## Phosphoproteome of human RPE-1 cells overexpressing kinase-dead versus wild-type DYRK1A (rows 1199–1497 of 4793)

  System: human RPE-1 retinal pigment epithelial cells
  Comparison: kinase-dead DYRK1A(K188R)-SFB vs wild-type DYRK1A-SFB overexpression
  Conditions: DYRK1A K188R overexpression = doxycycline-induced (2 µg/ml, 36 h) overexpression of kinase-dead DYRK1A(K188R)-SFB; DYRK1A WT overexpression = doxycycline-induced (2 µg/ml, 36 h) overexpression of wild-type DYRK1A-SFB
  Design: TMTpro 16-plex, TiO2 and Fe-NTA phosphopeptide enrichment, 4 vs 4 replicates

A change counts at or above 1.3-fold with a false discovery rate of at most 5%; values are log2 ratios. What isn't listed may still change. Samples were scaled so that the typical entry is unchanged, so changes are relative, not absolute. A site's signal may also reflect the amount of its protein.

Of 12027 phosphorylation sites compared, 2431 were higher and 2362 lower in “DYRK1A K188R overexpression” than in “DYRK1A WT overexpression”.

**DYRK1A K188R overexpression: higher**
gene,site,accession,protein_name,log2_fold_change,replicates_agreeing
NPM1,S254,P06748,Nucleophosmin,+1.4,4/4
MAP7D1,S70,Q3KQU3,MAP7 domain-containing protein 1,+1.4,4/4
DNMT1,S127,P26358,DNA (cytosine-5)-methyltransferase 1,+1.4,4/4
NUMA1,T1984,A0A087WY61,Nuclear mitotic apparatus protein 1,+1.4,4/4
FAM111A,S26,Q96PZ2,Protein FAM111A,+1.4,4/4
ZKSCAN1,S289,P17029,Zinc finger protein with KRAB and SCAN domains 1,+1.4,4/4
TP53BP1,S975,Q12888,TP53-binding protein 1,+1.4,4/4
BCORL1,S199,A0A075B6Q3,BCL-6 corepressor-like protein 1,+1.4,4/4
ACD,S339,Q96AP0,Adrenocortical dysplasia protein homolog,+1.4,4/4
CENPF,S2900,P49454,Centromere protein F,+1.4,4/4
POLR1G,S459,O15446,DNA-directed RNA polymerase I subunit RPA34,+1.4,4/4
UBE2O,S836,Q9C0C9,(E3-independent) E2 ubiquitin-conjugating enzyme,+1.4,4/4
KIF20B,S1740,Q96Q89,Kinesin-like protein KIF20B,+1.4,4/4
ABCF1,S22,Q8NE71,ATP-binding cassette sub-family F member 1,+1.4,4/4
SRRM2,S150,Q9UQ35,Serine/arginine repetitive matrix protein 2,+1.4,4/4
SNAPC4,S626,Q5SXM2,snRNA-activating protein complex subunit 4,+1.4,4/4
RANGAP1,S24,P46060,Ran GTPase-activating protein 1,+1.4,4/4
CENPO,S35,Q9BU64,Centromere protein O,+1.4,4/4
CIT,S1582,O14578,Citron Rho-interacting kinase,+1.4,4/4
PTGR2,S270,Q8N8N7,Prostaglandin reductase 2,+1.4,4/4
HASPIN,S147,Q8TF76,Serine/threonine-protein kinase haspin,+1.4,4/4
PCM1,S93,Q15154,Pericentriolar material 1 protein,+1.4,4/4
ASPM,S605,Q8IZT6,Abnormal spindle-like microcephaly-associated protein,+1.4,4/4
XPO1,S1031,O14980,Exportin-1,+1.3,4/4
LRWD1,S259,Q9UFC0,Leucine-rich repeat and WD repeat-containing protein 1,+1.3,4/4
POLR1G,S172,O15446,DNA-directed RNA polymerase I subunit RPA34,+1.3,4/4
NUSAP1,T182,Q9BXS6,Nucleolar and spindle-associated protein 1,+1.3,4/4
CDK13,S260,Q14004,Cyclin-dependent kinase 13,+1.3,4/4
RAPGEF6,S1494,Q8TEU7,Rap guanine nucleotide exchange factor 6,+1.3,4/4
NUCKS1,S79,Q9H1E3,Nuclear ubiquitous casein and cyclin-dependent kinase substrate 1,+1.3,4/4
PDS5A,T1208,Q29RF7,Sister chromatid cohesion protein PDS5 homolog A,+1.3,4/4
ARHGAP11A,T323,Q6P4F7,Rho GTPase-activating protein 11A,+1.3,4/4
CCDC71L,S48,A0A0C4DGU7,Coiled-coil domain-containing protein 71L,+1.3,4/4
PNPLA2,S428,Q96AD5,Patatin-like phospholipase domain-containing protein 2,+1.3,4/4
CNOT3,S299,O75175,CCR4-NOT transcription complex subunit 3,+1.3,4/4
SMARCA5,S158,O60264,SWI/SNF-related matrix-associated actin-dependent regulator of chromatin subfamily A member 5,+1.3,4/4
ECT2,S861,Q9H8V3,Protein ECT2,+1.3,4/4
RAF1,S29,P04049,RAF proto-oncogene serine/threonine-protein kinase,+1.3,4/4
KIF23,T913,Q02241,Kinesin-like protein,+1.3,4/4
TOP1,S10,P11387,DNA topoisomerase 1,+1.3,4/4
BRMS1,S237,Q9HCU9,Breast cancer metastasis-suppressor 1,+1.3,4/4
RAD51C,S20,O43502,DNA repair protein RAD51 homolog 3,+1.3,4/4
CDCA2,S98,Q69YH5,Cell division cycle-associated protein 2,+1.3,4/4
CNKSR2,S908,Q8WXI2,Connector enhancer of kinase suppressor of ras 2,+1.3,4/4
ZNF638,S1401,Q14966,Zinc finger protein 638,+1.3,4/4
ZC3HC1,S24,Q86WB0,Nuclear-interacting partner of ALK,+1.3,4/4
PRR11,S40,Q96HE9,Proline-rich protein 11,+1.3,4/4
MYH9,T1151,P35579,Myosin-9,+1.3,4/4
GBF1,S1781,Q92538,Golgi-specific brefeldin A-resistance guanine nucleotide exchange factor 1,+1.3,4/4
RACGAP1,T579,Q9H0H5,Rac GTPase-activating protein 1,+1.3,4/4
TOP2A,S1213,P11388,DNA topoisomerase 2-alpha,+1.3,4/4
ARHGAP35,S589,Q9NRY4,Rho GTPase-activating protein 35,+1.3,4/4
POC5,T101,Q8NA72,Centrosomal protein POC5,+1.3,4/4
DNMBP,S996,Q6XZF7,Dynamin-binding protein,+1.3,4/4
BAG3,T406,O95817,BAG family molecular chaperone regulator 3,+1.3,4/4
CAP2,S301,P40123,Adenylyl cyclase-associated protein,+1.3,4/4
PTMA,S2,P06454,Prothymosin alpha,+1.3,4/4
RANBP2,S2290,P49792,E3 SUMO-protein ligase RanBP2,+1.3,4/4
PLCL2,S17,Q9UPR0,Inactive phospholipase C-like protein 2,+1.3,4/4
ARL6IP6,S65,Q8N6S5,ADP-ribosylation factor-like protein 6-interacting protein 6,+1.3,4/4
ZNF618,S354,Q5T7W0,Zinc finger protein 618,+1.3,4/4
MCM9,S762,Q9NXL9,DNA helicase MCM9,+1.3,4/4
TICRR,S1078,Q7Z2Z1,Treslin,+1.3,4/4
SETD1B,T909,A0A0A0MQV9,Histone-lysine N-methyltransferase,+1.3,4/4
GBF1,S1782,Q92538,Golgi-specific brefeldin A-resistance guanine nucleotide exchange factor 1,+1.3,4/4
RGS3,S806,P49796,Regulator of G-protein signaling 3,+1.3,4/4
NUP153,T699,P49790,Nuclear pore complex protein Nup153,+1.3,4/4
U2SURP,S485,O15042,U2 snRNP-associated SURP motif-containing protein,+1.3,4/4
NCOR2,S956,C9JFD3,Nuclear receptor corepressor 2,+1.3,4/4
CKAP2,T683,Q8WWK9,Cytoskeleton-associated protein 2,+1.3,4/4
DTL,T516,Q9NZJ0,Denticleless protein homolog,+1.3,4/4
LMNB1,T19,P20700,Lamin-B1,+1.3,4/4
PALB2,S376,Q86YC2,Partner and localizer of BRCA2,+1.3,4/4
RANBP2,T2153,P49792,E3 SUMO-protein ligase RanBP2,+1.3,4/4
INSYN2B,S100,A6NMK8,Protein INSYN2B,+1.3,4/4
PPRC1,S1076,Q5VV67,Peroxisome proliferator-activated receptor gamma coactivator-related protein 1,+1.3,4/4
TERF2,S365,Q15554,Telomeric repeat-binding factor 2,+1.3,4/4
HSP90AB1,S226,P08238,Heat shock protein HSP 90-beta,+1.3,4/4
NPM1,S70,P06748,Nucleophosmin,+1.3,4/4
RANBP3,S35,Q9H6Z4,Ran-binding protein 3,+1.3,4/4
MBD3,S85,O95983,Methyl-CpG-binding domain protein 3,+1.3,4/4
KIF4A,S394,O95239,Chromosome-associated kinesin KIF4A,+1.3,4/4
DSN1,S81,Q9H410,Kinetochore-associated protein DSN1 homolog,+1.3,4/4
LMNA,S414,P02545,Prelamin-A/C,+1.3,4/4
ANLN,S54,Q9NQW6,Anillin,+1.3,4/4
MSL1,T396,Q68DK7,Male-specific lethal 1 homolog,+1.3,4/4
CHEK1,S331,J3KN87,Serine/threonine-protein kinase Chk1,+1.3,4/4
KIF4A,S1225,O95239,Chromosome-associated kinesin KIF4A,+1.3,4/4
GBF1,S1790,Q92538,Golgi-specific brefeldin A-resistance guanine nucleotide exchange factor 1,+1.3,4/4
NHS,T1262,Q6T4R5,Nance-Horan syndrome protein,+1.3,4/4
ELMSAN1,S996,A0A0A0MSU2,ELM2 and SANT domain-containing protein 1,+1.3,4/4
WDR62,S49,O43379,WD repeat-containing protein 62,+1.3,4/4
INCENP,T145,Q9NQS7,Inner centromere protein,+1.3,4/4
QSER1,S586,Q2KHR3,Glutamine and serine-rich protein 1,+1.3,4/4
MAP3K3,S166,Q99759,Mitogen-activated protein kinase kinase kinase 3,+1.3,4/4
YTHDF2,S39,Q9Y5A9,YTH domain-containing family protein 2,+1.3,4/4
RBM7,S136,Q9Y580,RNA-binding protein 7,+1.3,4/4
ANLN,S302,Q9NQW6,Anillin,+1.3,4/4
BUB1B,S1043,O60566,Mitotic checkpoint serine/threonine-protein kinase BUB1 beta,+1.3,4/4
MCM2,S26,P49736,DNA replication licensing factor MCM2,+1.3,4/4
ZNF800,S336,Q2TB10,Zinc finger protein 800,+1.3,4/4
NUMA1,S2035,A0A087WY61,Nuclear mitotic apparatus protein 1,+1.3,4/4
NCAPH2,S284,Q6IBW4,Condensin-2 complex subunit H2,+1.3,4/4
MDC1,S1775,Q14676,Mediator of DNA damage checkpoint protein 1,+1.3,4/4
SMC4,S28,Q9NTJ3,Structural maintenance of chromosomes protein 4,+1.3,4/4
SMTN,S779,P53814,Smoothelin,+1.3,4/4
WDHD1,S1041,O75717,WD repeat and HMG-box DNA-binding protein 1,+1.3,4/4
SAE1,S185,Q9UBE0,SUMO-activating enzyme subunit 1,+1.3,4/4
ZBED1,S9,O96006,Zinc finger BED domain-containing protein 1,+1.3,4/4
REV3L,S1030 and/or T1041,O60673,DNA polymerase zeta catalytic subunit,+1.3,4/4
MKI67,S1253,P46013,Proliferation marker protein Ki-67,+1.3,4/4
DNTTIP2,S117,Q5QJE6,Deoxynucleotidyltransferase terminal-interacting protein 2,+1.3,4/4
NUP98,S1023,P52948,Nuclear pore complex protein Nup98-Nup96,+1.3,4/4
SRCAP,S2889,A0A0A0MS59,Helicase SRCAP,+1.3,4/4
MCM3,S668,P25205,DNA replication licensing factor MCM3,+1.3,4/4
DLGAP4,T915,Q9Y2H0,Disks large-associated protein 4,+1.3,4/4
PLEC,S1435,Q15149,Plectin,+1.3,4/4
ZMYND8,S406,Q9ULU4,MYND-type zinc finger-containing chromatin reader ZMYND8,+1.3,4/4
CEP85,S623,Q6P2H3,Centrosomal protein of 85 kDa,+1.2,4/4
AHCTF1,S1297,Q8WYP5,Protein ELYS,+1.2,4/4
ELAVL1,S202,Q15717,ELAV-like protein 1,+1.2,4/4
ARHGAP11A,S675,Q6P4F7,Rho GTPase-activating protein 11A,+1.2,4/4
LPIN1,S294,Q14693,Phosphatidate phosphatase LPIN1,+1.2,4/4
SH2D5,S415,Q6ZV89,SH2 domain-containing protein 5,+1.2,4/4
PSIP1,T527,O75475,PC4 and SFRS1-interacting protein,+1.2,4/4
ITGB1,S785,P05556,Integrin beta-1,+1.2,4/4
TRIP11,S464,Q15643,Thyroid receptor-interacting protein 11,+1.2,4/4
NEK4,S340,P51957,Serine/threonine-protein kinase Nek4,+1.2,4/4
RSL1D1,T401,O76021,Ribosomal L1 domain-containing protein 1,+1.2,4/4
AHNAK2,S4713,Q8IVF2,Protein AHNAK2,+1.2,4/4
SETD2,S131,Q9BYW2,Histone-lysine N-methyltransferase SETD2,+1.2,4/4
TUBA1B,S48,P68363,Tubulin alpha-1B chain,+1.2,4/4
HMGN3,S78,Q15651,High mobility group nucleosome-binding domain-containing protein 3,+1.2,4/4
TP53BP1,S398,Q12888,TP53-binding protein 1,+1.2,4/4
MSH6,S137,P52701,DNA mismatch repair protein Msh6,+1.2,4/4
BUB1B,S670,O60566,Mitotic checkpoint serine/threonine-protein kinase BUB1 beta,+1.2,4/4
ANLN,S553,Q9NQW6,Anillin,+1.2,4/4
RAB3IL1,S179,Q8TBN0,Guanine nucleotide exchange factor for Rab-3A,+1.2,4/4
CEP89,S144,Q96ST8,Centrosomal protein of 89 kDa,+1.2,4/4
RAD18,S103,Q9NS91,E3 ubiquitin-protein ligase RAD18,+1.2,4/4
C17orf49,S96,F8W038,Chromatin complexes subunit BAP18,+1.2,4/4
LRRFIP1,S16,Q32MZ4,Leucine-rich repeat flightless-interacting protein 1,+1.2,4/4
NUCKS1,S229,Q9H1E3,Nuclear ubiquitous casein and cyclin-dependent kinase substrate 1,+1.2,4/4
CBX8,S256,Q9HC52,Chromobox protein homolog 8,+1.2,4/4
PMS2,S405,P54278,Protein PMS2CL,+1.2,4/4
NR2C2,S19,P49116,Nuclear receptor subfamily 2 group C member 2,+1.2,4/4
HUWE1,S3919,Q7Z6Z7,E3 ubiquitin-protein ligase HUWE1,+1.2,4/4
NCL,T92,P19338,Nucleolin,+1.2,4/4
TANK,S117,Q92844,TRAF family member-associated NF-kappa-B activator,+1.2,4/4

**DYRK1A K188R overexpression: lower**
gene_name,residue,protein_id,protein_name,log2_fold_change,replicates_agreeing
PKP2,S313,Q99959,Plakophilin-2,-1.1,4/4
SCRIB,S1394,A0A0G2JMS7,Protein scribble homolog,-1.1,4/4
SSR3,S11,Q9UNL2,Translocon-associated protein subunit gamma,-1.1,4/4
SPEN,S1857,Q96T58,Msx2-interacting protein,-1.1,4/4
CHORDC1,S51,Q9UHD1,Cysteine and histidine-rich domain-containing protein 1,-1.1,4/4
TNKS1BP1,S1385,Q9C0C2,182 kDa tankyrase-1-binding protein,-1.1,4/4
CEP170,T997,Q5SW79,Centrosomal protein of 170 kDa,-1.1,4/4
MYO18A,S228,A0A1B0GWJ6,Myosin XVIIIA,-1.1,4/4
SPTAN1,S572,Q13813,"Spectrin alpha chain, non-erythrocytic 1",-1.1,4/4
TBRG4,T65,Q969Z0,Protein TBRG4,-1.1,4/4
ICE1,S1697,Q9Y2F5,Little elongation complex subunit 1,-1.1,4/4
KBTBD7,S683,Q8WVZ9,Kelch repeat and BTB domain-containing protein 7,-1.1,4/4
GAS2L1,S489,Q99501,GAS2-like protein 1,-1.1,4/4
KLF12,S293,Q9Y4X4,Krueppel-like factor 12,-1.1,4/4
EI24,S56,O14681,Etoposide-induced protein 2.4 homolog,-1.1,4/4
USP34,S3386,Q70CQ2,Ubiquitin carboxyl-terminal hydrolase 34,-1.1,4/4
PCDHGC3,S780,Q9UN70,Protocadherin gamma-C3,-1.1,4/4
PML,S565,P29590,Protein PML,-1.1,4/4
KRT18,S323,P05783,"Keratin, type I cytoskeletal 18",-1.1,4/4
BNC2,T7,Q6ZN30,Zinc finger protein basonuclin-2,-1.1,4/4
CHMP6,T130,Q96FZ7,Charged multivesicular body protein 6,-1.1,4/4
ERBB2,S1083,P04626,Receptor protein-tyrosine kinase,-1.1,4/4
PWP1,S59,Q13610,Periodic tryptophan protein 1 homolog,-1.1,4/4
MAP1A,T1163,P78559,Microtubule-associated protein 1A,-1.1,4/4
AGPS,S65,O00116,"Alkyldihydroxyacetonephosphate synthase, peroxisomal",-1.1,4/4
HDAC3,T76,O15379,Histone deacetylase 3,-1.1,4/4
NCKAP5L,S1295,Q9HCH0,Nck-associated protein 5-like,-1.1,4/4
M6PR,S267,P20645,Cation-dependent mannose-6-phosphate receptor,-1.1,4/4
CHD9,S550,Q3L8U1,Chromodomain-helicase-DNA-binding protein 9,-1.1,4/4
TP53BP1,S1462,Q12888,TP53-binding protein 1,-1.1,4/4
MAP1B,S1260,P46821,Microtubule-associated protein 1B,-1.1,4/4
SIM2,T362,Q14190,Single-minded homolog 2,-1.1,4/4
SF3B2,S307,Q13435,Splicing factor 3B subunit 2,-1.1,4/4
NHS,T997,Q6T4R5,Nance-Horan syndrome protein,-1.1,4/4
GPR39,S396,O43194,G-protein coupled receptor 39,-1.1,4/4
ATP2C1,Y618 and/or S621,P98194,Calcium-transporting ATPase,-1.1,4/4
GAS2L1,S490,Q99501,GAS2-like protein 1,-1.1,4/4
CCNYL1,T125,Q8N7R7,Cyclin-Y-like protein 1,-1.1,4/4
OSBPL8,S807,Q9BZF1,Oxysterol-binding protein-related protein 8,-1.1,4/4
ABLIM3,S388,O94929,Actin-binding LIM protein 3,-1.1,4/4
AHNAK,S379,Q09666,Neuroblast differentiation-associated protein AHNAK,-1.1,4/4
ATP11C,S1129,Q8NB49,Phospholipid-transporting ATPase IG,-1.1,4/4
DENND1A,T707,Q8TEH3,DENN domain-containing protein 1A,-1.1,4/4
ANKLE2,S662,Q86XL3,Ankyrin repeat and LEM domain-containing protein 2,-1.1,4/4
EIF4G1,S1077,Q04637,Eukaryotic translation initiation factor 4 gamma 1,-1.1,4/4
ACIN1,S990,Q9UKV3,Apoptotic chromatin condensation inducer in the nucleus,-1.1,4/4
ATOSB,S254 and/or S255,Q7L5A3,Atos homolog protein B,-1.1,4/4
EIF4G2,T506,P78344,Eukaryotic translation initiation factor 4 gamma 2,-1.1,4/4
SLC4A7,S242,Q9Y6M7,Sodium bicarbonate cotransporter 3,-1.1,4/4
SORT1,S825,Q99523,Sortilin,-1.1,4/4
ACIN1,S365,Q9UKV3,Apoptotic chromatin condensation inducer in the nucleus,-1.1,4/4
OSTM1,S333,Q86WC4,Osteopetrosis-associated transmembrane protein 1,-1.1,4/4
SLC4A7,S407,Q9Y6M7,Sodium bicarbonate cotransporter 3,-1.1,4/4
CDK18,S89,Q07002,Cyclin-dependent kinase 18,-1.1,4/4
FADD,S194,Q13158,FAS-associated death domain protein,-1.1,4/4
ARHGEF11,S150,O15085,Rho guanine nucleotide exchange factor 11,-1.1,4/4
ACIN1,T326,Q9UKV3,Apoptotic chromatin condensation inducer in the nucleus,-1.1,4/4
AFAP1,S548,Q8N556,Actin filament-associated protein 1,-1.1,4/4
RRP12,T77,Q5JTH9,RRP12-like protein,-1.1,4/4
CCNYL1,S342,Q8N7R7,Cyclin-Y-like protein 1,-1.1,4/4
SCAMP1,T45,O15126,Secretory carrier-associated membrane protein 1,-1.1,4/4
BAZ2A,S1770,Q9UIF9,Bromodomain adjacent to zinc finger domain protein 2A,-1.1,4/4
BNIP3,S105,F6RP06,BCL2/adenovirus E1B 19 kDa protein-interacting protein 3,-1.1,4/4
EPHA2,S892,P29317,Ephrin type-A receptor 2,-1.1,4/4
CLEC16A,T192 and/or T194 and/or Y198,Q2KHT3,Protein CLEC16A,-1.1,4/4
USP20,S132,Q9Y2K6,Ubiquitin carboxyl-terminal hydrolase 20,-1.1,4/4
PPP1R9A,S341,Q9ULJ8,Neurabin-1,-1.1,4/4
EML4,S144,Q9HC35,Echinoderm microtubule-associated protein-like 4,-1.1,4/4
BET1L,S9,Q9NYM9,BET1-like protein,-1.1,4/4
HYCC2,S430,Q8IXS8,Hyccin 2,-1.1,4/4
ACIN1,S328,Q9UKV3,Apoptotic chromatin condensation inducer in the nucleus,-1.1,4/4
GRAMD2B,S29,Q96HH9,GRAM domain-containing protein 2B,-1.1,4/4
MPHOSPH8,S136,Q99549,M-phase phosphoprotein 8,-1.1,4/4
TNS1,T1487,Q9HBL0,Tensin-1,-1.1,4/4
LRP10,S585,Q7Z4F1,Low-density lipoprotein receptor-related protein 10,-1.1,4/4
FLNA,S1835,P21333,Filamin-A,-1.1,4/4
NIBAN1,S639,Q9BZQ8,Protein Niban 1,-1.1,4/4
SP100,S18,P23497,Nuclear autoantigen Sp-100,-1.1,4/4
PTPRA,S185,P18433,Receptor-type tyrosine-protein phosphatase alpha,-1.1,4/4
RBM10,S710,P98175,RNA-binding protein 10,-1.1,4/4
EMSY,S168,Q7Z589,BRCA2-interacting transcriptional repressor EMSY,-1.1,4/4
MPZL1,S219,O95297,Myelin protein zero-like protein 1,-1.1,4/4
RBM6,S360 and/or S362,P78332,RNA-binding protein 6,-1.1,4/4
MAD2L1BP,S102,Q15013,MAD2L1-binding protein,-1.1,4/4
KGD4,S59,P82909,Alpha-ketoglutarate dehydrogenase component 4,-1.1,4/4
TMEM184B,S403,Q9Y519,Transmembrane protein 184B,-1.1,4/4
PSMA5,S56,P28066,Proteasome subunit alpha type-5,-1.0,4/4
SF3B1,T350,O75533,Splicing factor 3B subunit 1,-1.0,4/4
PEAK1,S214,Q9H792,Inactive tyrosine-protein kinase PEAK1,-1.0,4/4
CMTM3,S91,B3KQJ8,CKLF-like MARVEL transmembrane domain-containing protein 3,-1.0,4/4
SON,S283,P18583,Protein SON,-1.0,4/4
MVP,S876,Q14764,Major vault protein,-1.0,4/4
KIAA1671,S128,Q9BY89,Uncharacterized protein KIAA1671,-1.0,4/4
BCLAF1,S690,Q9NYF8,Bcl-2-associated transcription factor 1,-1.0,4/4
MYOF,S174,Q9NZM1,Myoferlin,-1.0,4/4
BAG4,S179,O95429,BAG family molecular chaperone regulator 4,-1.0,4/4
KIAA1671,S1224,Q9BY89,Uncharacterized protein KIAA1671,-1.0,4/4
WDR87,S1262,Q6ZQQ6,WD repeat-containing protein 87,-1.0,4/4
NRP1,S921,O14786,Neuropilin-1,-1.0,4/4
TMEM40,S137,Q8WWA1,Transmembrane protein 40,-1.0,4/4
TRIM3,S7,O75382,Tripartite motif-containing protein 3,-1.0,4/4
SSB,T362,P05455,Lupus La protein,-1.0,4/4
CAMSAP1,S563,Q5T5Y3,Calmodulin-regulated spectrin-associated protein 1,-1.0,4/4
SRRM1,S450,Q8IYB3,Serine/arginine repetitive matrix protein 1,-1.0,4/4
NCKAP5L,S493,Q9HCH0,Nck-associated protein 5-like,-1.0,4/4
GJA1,Y313,P17302,Gap junction alpha-1 protein,-1.0,4/4
FLNC,T1079,Q14315,Filamin-C,-1.0,4/4
LMO7,S704,Q8WWI1,LIM domain only protein 7,-1.0,4/4
RHBDF2,S113,Q6PJF5,Inactive rhomboid protein 2,-1.0,4/4
TOMM20,S138,Q15388,Mitochondrial import receptor subunit TOM20 homolog,-1.0,4/4
RAI14,S915,Q9P0K7,Ankycorbin,-1.0,4/4
SYNPO,S833,Q8N3V7,Synaptopodin,-1.0,4/4
CTNND1,S252,O60716,Catenin delta-1,-1.0,4/4
LIMCH1,S231,Q9UPQ0,LIM and calponin homology domains-containing protein 1,-1.0,4/4
DNAJC6,S570,O75061,Auxilin,-1.0,4/4
SNX15,T148,Q9NRS6,Sorting nexin-15,-1.0,4/4
TLE4,S208,Q04727,Transducin-like enhancer protein 4,-1.0,4/4
IRS2,T520,Q9Y4H2,Insulin receptor substrate 2,-1.0,4/4
ZMPSTE24,S310,O75844,CAAX prenyl protease 1 homolog,-1.0,4/4
TNS1,T985,Q9HBL0,Tensin-1,-1.0,4/4
LUZP1,S957,Q86V48,Leucine zipper protein 1,-1.0,4/4
DBN1,S345,Q16643,Drebrin,-1.0,4/4
MAGED1,S322,Q9Y5V3,Melanoma-associated antigen D1,-1.0,4/4
MTA1,S449,Q13330,Metastasis-associated protein MTA1,-1.0,4/4
CTTNBP2NL,S557,Q9P2B4,CTTNBP2 N-terminal-like protein,-1.0,4/4
SNX27,S51,Q96L92,Sorting nexin-27,-1.0,4/4
RBPMS,T118,Q93062,RNA-binding protein with multiple splicing,-1.0,4/4
BAG6,T1080,P46379,Large proline-rich protein BAG6,-1.0,4/4
SRSF9,S199,Q13242,Serine/arginine-rich splicing factor 9,-1.0,4/4
RRBP1,S155,Q9P2E9,Ribosome-binding protein 1,-1.0,4/4
PPP1CB,T316,P62140,Serine/threonine-protein phosphatase PP1-beta catalytic subunit,-1.0,4/4
TREX1,S167,Q9NSU2,Three-prime repair exonuclease 1,-1.0,4/4
PRRC2C,T2673,Q9Y520,Protein PRRC2C,-1.0,4/4
GREM1,S77,O60565,Gremlin-1,-1.0,4/4
CDC42BPA,T992,Q5VT25,Non-specific serine/threonine protein kinase,-1.0,4/4
LIMCH1,S201,Q9UPQ0,LIM and calponin homology domains-containing protein 1,-1.0,4/4
TNKS1BP1,S1554,Q9C0C2,182 kDa tankyrase-1-binding protein,-1.0,4/4
PEAK1,S1250,Q9H792,Inactive tyrosine-protein kinase PEAK1,-1.0,4/4
SPEG,S435,Q15772,Striated muscle preferentially expressed protein kinase,-1.0,4/4
DOCK4,S1631,Q8N1I0,Dedicator of cytokinesis protein 4,-1.0,4/4
RANBP2,S2454,P49792,E3 SUMO-protein ligase RanBP2,-1.0,4/4
MAP3K11,S740,Q16584,Mitogen-activated protein kinase kinase kinase 11,-1.0,4/4
GEMIN7,T3,Q9H840,Gem-associated protein 7,-1.0,3/3
IL6ST,S839,P40189,Interleukin-6 receptor subunit beta,-1.0,4/4
PCDHGC3,T886,Q9UN70,Protocadherin gamma-C3,-1.0,4/4
AKAP11,S130,Q9UKA4,A-kinase anchor protein 11,-1.0,4/4
IRS2,S518,Q9Y4H2,Insulin receptor substrate 2,-1.0,4/4
TNKS1BP1,S601,Q9C0C2,182 kDa tankyrase-1-binding protein,-1.0,4/4
SRRM2,S2398,Q9UQ35,Serine/arginine repetitive matrix protein 2,-1.0,4/4
VSIR,S235,Q9H7M9,V-type immunoglobulin domain-containing suppressor of T-cell activation,-1.0,4/4